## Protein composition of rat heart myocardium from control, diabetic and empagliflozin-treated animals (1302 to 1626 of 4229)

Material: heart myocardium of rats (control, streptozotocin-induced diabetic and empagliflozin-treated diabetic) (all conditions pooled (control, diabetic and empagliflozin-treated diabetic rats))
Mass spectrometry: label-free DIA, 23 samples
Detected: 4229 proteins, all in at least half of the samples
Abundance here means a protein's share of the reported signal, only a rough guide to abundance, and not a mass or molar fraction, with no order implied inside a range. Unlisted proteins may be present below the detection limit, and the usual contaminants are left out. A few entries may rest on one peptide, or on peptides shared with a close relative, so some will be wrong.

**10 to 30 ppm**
A0A0G2JTN4
A0A0G2K3P4
Aarsd1 Alanyl-tRNA editing protein Aarsd1
Abcf1 ATP-binding cassette sub-family F member 1
Acot1 Acyl-coenzyme A thioesterase 1
Actr1a Alpha-centractin
Adrm1 Proteasomal ubiquitin receptor ADRM1
Agpat3 1-acylglycerol-3-phosphate O-acyltransferase 3
Agt Angiotensinogen
Alcam CD166 antigen
Aldh3a2 Aldehyde dehydrogenase
Ank3 Ankyrin-3
Ankfy1 Rabankyrin-5
Anp32b Acidic leucine-rich nuclear phosphoprotein 32 family member B
Ap1b1 AP complex subunit beta
Apip Methylthioribulose-1-phosphate dehydratase
Arf4 ADP-ribosylation factor 4
Arf5 ADP-ribosylation factor 5
Arl1 ADP-ribosylation factor-like protein 1
Arl3 ADP-ribosylation factor-like protein 3
Asmtl Acetylserotonin O-methyltransferase-like
Atad3a ATPase family AAA domain-containing protein 3A
Atp2a3 Calcium-transporting ATPase
Atp6v1a V-type proton ATPase catalytic subunit A
Atpaf2 ATP synthase mitochondrial F1 complex assembly factor 2
B0BNJ4
B5DEL7
B5DF57
B5DF98
Bola1 BolA-like protein 1
Bst2 Bone marrow stromal antigen 2
C1h19orf12 Similar to human chromosome 19 open reading frame 12
C5H4P9 Nexilin
C8g Complement C8 gamma chain
Ca14 carbonic anhydrase
Cacna2d1 L-type calcium channel alpha2/delta subunit
Cacybp Calcyclin-binding protein
Camk2d Calcium/calmodulin-dependent protein kinase type II subunit delta
Cbr4 3-oxoacyl-[acyl-carrier-protein] reductase
Cd200 OX-2 membrane glycoprotein
Cd59 CD59 glycoprotein
Cdc37 Hsp90 co-chaperone Cdc37
Cept1 Choline/ethanolaminephosphotransferase 1
Cfi Complement factor I
Clic1 Chloride intracellular channel protein 1
Clic5 Chloride intracellular channel protein 5
Coa3 Cytochrome c oxidase assembly factor 3
Col5a2 Collagen type V alpha 2 chain
Col5a3 Alpha 4 type V collagen
Commd8 COMM domain containing 8
Copa Coatomer subunit alpha
Copb1 Coatomer subunit beta
Cops3 COP9 signalosome complex subunit 3
Cops4 COP9 signalosome complex subunit 4
Cops6 COP9 signalosome complex subunit 6
Copz1 Coatomer subunit zeta
Coro1b Coronin-1B
Cox19 Cytochrome c oxidase assembly protein COX19
Crkl Crk-like protein
Ctbp1 C-terminal-binding protein 1
Cttn Src substrate cortactin
Cyb5a Cytochrome b5
Cyb5r1 NADH-cytochrome b5 reductase 1
D3ZYL4
D4A2C6
D4A465
D4ADD8
Dap3 Small ribosomal subunit protein mS29
Dctn1 Dynactin subunit 1
Dctn3 Dynactin 3-like 1
Ddx3y RNA helicase
Dguok Deoxyguanosine kinase
Dhrs11 Dehydrogenase/reductase SDR family member 11
Dmac1 Distal membrane arm assembly component 1
Dmtn Dematin actin binding protein
Dnm2 Dynamin-2
Dpp4 Dipeptidyl peptidase 4
Dut Deoxyuridine 5'-triphosphate nucleotidohydrolase
Dynll1/Dynll2 Dynein light chain 1, cytoplasmic
Eif1 Eukaryotic translation initiation factor 1
Eif2s3 Eukaryotic translation initiation factor 2 subunit 3, X-linked
Eif3a Eukaryotic translation initiation factor 3 subunit A
Eif3b Eukaryotic translation initiation factor 3 subunit B
Eif3c Eukaryotic translation initiation factor 3 subunit C
Eif3f Eukaryotic translation initiation factor 3 subunit F
Eif4b Eukaryotic translation initiation factor 4B
Eif4g1 Eukaryotic translation initiation factor 4 gamma 1
Eif4h Eukaryotic translation initiation factor 4H
Eloc Elongin-C
Emc3 ER membrane protein complex subunit 3
Emilin1 Elastin microfibril interfacer 1
ENSRNOG00000065855 Ig-like domain-containing protein
ENSRNOG00000068268 Ig-like domain-containing protein
Epb41 Protein 4.1
Epm2a Laforin
Erp29 Endoplasmic reticulum resident protein 29
Etl4 Enhancer trap locus 4
F1M265
F1M3U4
Fadd FAS-associated death domain protein
Faf1 FAS-associated factor 1
Farsb Phenylalanine--tRNA ligase beta subunit
Fbln5 Fibulin-5
Fech Ferrochelatase
Fhl3 Four and a half LIM domains 3
Flnb Filamin B
Fscn1 Fascin
Ftl1 Ferritin light chain 1
G3bp1 Ras GTPase-activating protein-binding protein 1
G3V7Q7
Galm Galactose mutarotase
Gart Trifunctional purine biosynthetic protein adenosine-3
Gk Glycerol kinase
Gnas Guanine nucleotide-binding protein G(s) subunit alpha
Gps1 COP9 signalosome complex subunit 1
Gpt Alanine aminotransferase 1
Grsf1 G-rich sequence factor 1
Gsk3b Glycogen synthase kinase-3 beta
Gsr glutathione-disulfide reductase
Gstm5 Glutathione S-transferase Mu 5
Guk1 Guanylate kinase
Gykl1 glycerol kinase
Hars1 Histidine--tRNA ligase, cytoplasmic
Hccs Holocytochrome c-type synthase
Hnrnpl Heterogeneous nuclear ribonucleoprotein L
Hp1bp3 Heterochromatin protein 1-binding protein 3
Hras GTPase HRas
Iah1 Isoamyl acetate-hydrolyzing esterase 1 homolog
Igkvl11 Immunoglobulin kappa variable like 14
Il1rap Interleukin-1 receptor accessory protein
Iscu Iron-sulfur cluster assembly enzyme ISCU
Itpa Inosine triphosphate pyrophosphatase
Kars1 Lysine--tRNA ligase
Khsrp Far upstream element-binding protein 2
Kpna3 Importin subunit alpha
Kyat1 Kynurenine--oxoglutarate transaminase 1
Lactb2 Endoribonuclease LACTB2
Lcp1 Lymphocyte cytosolic protein 1
Lgalsl Galectin
Lman1 Protein ERGIC-53
Lmnb1 Lamin-B1
Lmnb2 Lamin B2
Lmo7 LIM domain 7
Lmod1 Leiomodin-1
Lta4h Leukotriene A-4 hydrolase
M0R6L8
M0RBK9
M6pr Cation-dependent mannose-6-phosphate receptor
Maip1 m-AAA protease-interacting protein 1, mitochondrial
Map1lc3a Microtubule-associated protein 1 light chain 3 alpha
Mapre3 Microtubule-associated protein RP/EB family member 3
Mapt Microtubule-associated protein
Mfap2 Microfibril associated protein 2
Mfn1 Mitofusin-1
Mgst1 Microsomal glutathione S-transferase 1
Mmab Metabolism of cobalamin associated B
Mpi Mannose-6-phosphate isomerase
Mpv17 Mitochondrial inner membrane protein Mpv17
Mrc1 Macrophage mannose receptor 1
Mrpl14 Large ribosomal subunit protein uL14m
Mrpl17 Large ribosomal subunit protein bL17m
Mrpl19 Large ribosomal subunit protein bL19m
Mrpl21 Large ribosomal subunit protein bL21m
Mrpl23 Large ribosomal subunit protein uL23m
Mrpl37 Large ribosomal subunit protein mL37
Mrpl41 Large ribosomal subunit protein mL41
Mrpl45 Large ribosomal subunit protein mL45
Mrpl49 Large ribosomal subunit protein mL49
Mrpl55 Mitochondrial ribosomal protein L55
Mrpl9 Large ribosomal subunit protein bL9m
Mrps27 Small ribosomal subunit protein mS27
Mrps7 Small ribosomal subunit protein uS7m
Msi2 Musashi RNA-binding protein 2
Msra Mitochondrial peptide methionine sulfoxide reductase
Mtarc2 Mitochondrial amidoxime reducing component 2
Mthfd1 C-1-tetrahydrofolate synthase, cytoplasmic
Mtres1 Mitochondrial transcription rescue factor 1
Myl4 Myosin light chain 4
Mypn Myopalladin
Nans N-acetylneuraminate-9-phosphate synthase
Napa Alpha-soluble NSF attachment protein
Nars1 Asparagine--tRNA ligase, cytoplasmic
Naxd ATP-dependent (S)-NAD(P)H-hydrate dehydratase
Nceh1 Neutral cholesterol ester hydrolase 1
Nedd4 E3 ubiquitin-protein ligase
Nhlrc2 NHL repeat-containing protein 2
Nit1 Deaminated glutathione amidase
Nmnat3 Nicotinamide-nucleotide adenylyltransferase
Nol3 Nucleolar protein 3
Nono Non-POU domain-containing octamer-binding protein
Nploc4 Nuclear protein localization protein 4 homolog
Npm1 Nucleophosmin
Nqo1 NAD(P)H dehydrogenase [quinone] 1
Nudt19 Acyl-coenzyme A diphosphatase NUDT19
Orm1 Alpha-1-acid glycoprotein
Ostc Oligosaccharyltransferase complex subunit OSTC
Otub1 Ubiquitin thioesterase OTUB1
P20762 Ig gamma-2C chain C region
Paics Bifunctional phosphoribosylaminoimidazole carboxylase/phosphoribosylaminoimidazole succinocarboxamide synthetase
Palmd Palmdelphin
Parvb Parvin, beta
Pdlim7 PDZ and LIM domain protein 7
Pdp1 [Pyruvate dehydrogenase [acetyl-transferring]]-phosphatase 1, mitochondrial
Pea15 Astrocytic phosphoprotein PEA-15
Pfdn2 Prefoldin subunit 2
Pgrmc1 Membrane-associated progesterone receptor component 1
Pgrmc2 Membrane-associated progesterone receptor component 2
Pitpnb Phosphatidylinositol transfer protein beta isoform
Pitrm1 Presequence protease, mitochondrial
Plaa Phospholipase A-2-activating protein
Plcd1 1-phosphatidylinositol 4,5-bisphosphate phosphodiesterase delta-1
Plch1 Phosphoinositide phospholipase C
Plpbp Pyridoxal phosphate homeostasis protein
Pm20d2 Xaa-Arg dipeptidase
Podxl Podocalyxin
Poldip2 Polymerase delta-interacting protein 2
Ppp1r12a Protein phosphatase 1 regulatory subunit 12A
Ppp1r7 Protein phosphatase 1 regulatory subunit 7
Ppp2r5a Serine/threonine-protein phosphatase 2A 56 kDa regulatory subunit
Ppp3ca Protein phosphatase 3 catalytic subunit alpha
Prep Prolyl endopeptidase
Prkaa2 5'-AMP-activated protein kinase catalytic subunit alpha-2
Prkca Protein kinase C alpha type
Prxl2b Prostamide/prostaglandin F synthase
Psmb5 Proteasome subunit beta
Psmd12 26S proteasome non-ATPase regulatory subunit 12
Psmd13 26S proteasome non-ATPase regulatory subunit 13
Psmd5 26S proteasome non-ATPase regulatory subunit 5
Psmd9 26S proteasome non-ATPase regulatory subunit 9
Pter N-acetyltaurine hydrolase
Ptpa Serine/threonine-protein phosphatase 2A activator
Ptpmt1 Phosphatidylglycerophosphatase and protein-tyrosine phosphatase 1
Pyroxd2 Pyridine nucleotide-disulfide oxidoreductase domain-containing protein 2
Q5U2S7
Q5U2U3
Q6MG12 Uncharacterized protein C6orf136 homolog
Q6P685
Qars1 Glutamine--tRNA ligase
Qng1 Queuosine 5'-phosphate N-glycosylase/hydrolase
Rab12 Ras-related protein Rab-12
Rab35 Ras-related protein Rab-35
Rab3b Ras-related protein Rab-3B
Rabggta Geranylgeranyl transferase type-2 subunit alpha
Raly RALY heterogeneous nuclear ribonucleoprotein
Rap2c Ras-related protein Rap-2
Rbbp7 Histone-binding protein RBBP7
Rlc-a Myosin regulatory light chain RLC-A
Rock2 Rho-associated protein kinase
Rpl35a Large ribosomal subunit protein eL33
Rpl9 Large ribosomal subunit protein uL6
Rpn2 Dolichyl-diphosphooligosaccharide--protein glycosyltransferase subunit 2
Rps24 Small ribosomal subunit protein eS24
Rtca RNA 3'-terminal phosphate cyclase
Rtcb RNA-splicing ligase RtcB homolog
Rtn2 Reticulon-2
Rtn3 Reticulon
Rtraf RNA transcription, translation and transport factor protein
S100a1 Protein S100-A1
S100a11 Protein S100-A11
Sacm1l Phosphatidylinositol-3-phosphatase SAC1
Sars2 Serine--tRNA ligase, mitochondrial
Sec22b Vesicle-trafficking protein SEC22b
Sec23a Protein transport protein SEC23
Sec24b SEC24 homolog B, COPII coat complex component
Sec31a Protein transport protein Sec31A
Septin7 Septin-7
Serbp1 SERPINE1 mRNA-binding protein 1
Serpina6 Corticosteroid-binding globulin
Set Protein SET
Sh3glb1 Endophilin-B1
Sirt2 NAD-dependent protein deacetylase sirtuin-2
Slc12a3 Solute carrier family 12 member 3
Slc25a36 Solute carrier family 25 member 36
Snd1 Staphylococcal nuclease domain-containing protein 1
Snrpd3 Small nuclear ribonucleoprotein Sm D3
Snrpe Small nuclear ribonucleoprotein E
Sntb1 Beta-1-syntrophin
Snx27 Sorting nexin-27
Spryd4 SPRY domain-containing protein 4
Sptb Spectrin beta chain
Sqor Sulfide:quinone oxidoreductase, mitochondrial
Sri LOC683667 protein
Srsf3 Serine/arginine-rich splicing factor 3
Srsf7 Serine/arginine-rich splicing factor 7
Stk39 STE20/SPS1-related proline-alanine-rich protein kinase
Stmn1 Stathmin
Stx12 Syntaxin-12
Stx7 Syntaxin-7
Supv3l1 ATP-dependent RNA helicase SUPV3L1, mitochondrial
Synm Synemin
Tango2 Transport and golgi organization 2 homolog
Tax1bp3 Tax1-binding protein 3
Tecrl Trans-2,3-enoyl-CoA reductase-like
Tesc Calcineurin B homologous protein 3
Tgfbi Transforming growth factor-beta-induced protein ig-h3
Them4 Acyl-coenzyme A thioesterase THEM4
Ticam1 TIR domain-containing adapter molecule 1
Timm22 Mitochondrial import inner membrane translocase subunit Tim22
Timm23-ps8 Translocase of inner mitochondrial membrane 23
Tmem70 Transmembrane protein 70
Tmlhe Trimethyllysine dioxygenase, mitochondrial
Tmod2 Tropomodulin-2
Tmx2 Thioredoxin-related transmembrane protein 2
Tom1 Target of myb1 homolog (Chicken)
Tom1l2 Target of myb1 like 2 membrane trafficking protein
Tpd52l1 TPD52 like 1
Tpd52l2 Tumor protein D54
Trappc3 Trafficking protein particle complex subunit 3
Trdn Triadin
Trim54 Tripartite motif-containing protein 54
Trnt1 CCA tRNA nucleotidyltransferase 1, mitochondrial
Ttc38 Tetratricopeptide repeat protein 38
Txndc12 Thioredoxin domain-containing protein 12
Txnrd1 Thioredoxin reductase 1, cytoplasmic
Uba3 NEDD8-activating enzyme E1 catalytic subunit
Ubxn1 UBX domain-containing protein 1
Uchl3 Ubiquitin carboxyl-terminal hydrolase isozyme L3
Upp1 Uridine phosphorylase
Uso1 General vesicular transport factor p115
Usp9x ubiquitinyl hydrolase 1
Vma21 Vacuolar ATPase assembly factor VMA21
Xirp1 Xin actin-binding repeat containing 1
Xpnpep1 X-prolyl aminopeptidase 1
Yars1 Tyrosine--tRNA ligase, cytoplasmic
Zyx Zyxin